Title: licB – Lichenan-specific phosphotransferase enzyme IIB component in Bacillus subtilis

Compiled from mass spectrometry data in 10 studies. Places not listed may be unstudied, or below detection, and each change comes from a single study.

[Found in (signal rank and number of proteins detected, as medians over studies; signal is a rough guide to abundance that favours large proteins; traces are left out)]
- cultured cells — no. 600 of 1700 (6 studies, 220 to 1400)
- spores and germinating cells — no. 940 of 1500 (1 study)
- spores — no. 1000 of 1500 (2 studies, 820 to 1200)

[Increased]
- Bacillus subtilis PY79 cells with stop codons in rsbRA and rsbS and deletion of other stressosome components vs Bacillus subtilis PY79 wild-type cells | rsbRA and rsbS stop codons with other stressosome component deletions vs wild type, untreated | 2.2-fold (n=3)
- Bacillus subtilis 168 cells grown in LB | transition phase vs late exponential phase, wild type | 5-fold (n=4)
- Bacillus subtilis 168 cells grown in LB | transition phase vs late exponential phase, (p)ppGpp0 mutant | 1.6-fold (n=4)
- Bacillus subtilis 168 cells grown in LB | transition phase vs late exponential phase, (p)ppGpp0 ymcA double mutant | 2.7-fold (n=4)
- Bacillus subtilis 168 cells grown in LB | ymcA deletion vs wild type, late exponential phase | 5.7-fold (n=4)
- pellicle biofilm of Bacillus subtilis NCIB 3610 | 20 h vs 8 h of biofilm growth | 2.3-fold (n=3)
- pellicle biofilm of Bacillus subtilis NCIB 3610 | 32 h vs 8 h of biofilm growth | 4.3-fold (n=3)

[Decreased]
- Bacillus subtilis PY79 wild-type cells | 3% ethanol (60 min) vs untreated | 1.6-fold (n=3)